## R40C1 (Ricin B-like lectin R40C1) in Oryza sativa

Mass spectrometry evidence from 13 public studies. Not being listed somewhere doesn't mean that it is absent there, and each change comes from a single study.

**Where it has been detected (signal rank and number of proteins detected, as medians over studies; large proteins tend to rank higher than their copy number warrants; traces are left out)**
- shoot (Oryza sativa with Rhizoctonia solani) — no. 40 of 4300 (1 study)
- shoot — no. 49 of 4300 (1 study)
- seed — no. 64 of 6000 (1 study)
- cultured cells — no. 50 of 1900 (1 study)
- leaf — no. 260 of 4500 (8 studies, middle half 160 to 400)
- leaf (Oryza sativa with Magnaporthe oryzae) — no. 220 of 2300 (1 study)
- anther — no. 340 of 1700 (1 study)
- leaf (Oryza sativa with Schizotetranychus oryzae) — no. 250 of 510 (1 study)
- seedling — no. 950 of 4200 (1 study)

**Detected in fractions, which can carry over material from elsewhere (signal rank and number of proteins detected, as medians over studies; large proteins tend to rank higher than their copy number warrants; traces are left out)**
- shoot, extracellular vesicles (Oryza sativa with Rhizoctonia solani) — no. 34 of 3300 (1 study)
- shoot, extracellular vesicles — no. 39 of 3900 (1 study)
- mature grain, starch granules — no. 110 of 1200 (1 study)

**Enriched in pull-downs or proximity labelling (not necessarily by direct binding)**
- pull-down from GPX1-overexpressing line vs wild type [pull-downs from native extracts of 2-week-old rice seedlings]: 2.9x (n=3)

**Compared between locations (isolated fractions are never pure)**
- seed vs leaf [Oryza sativa]: 2.6x higher (n=3)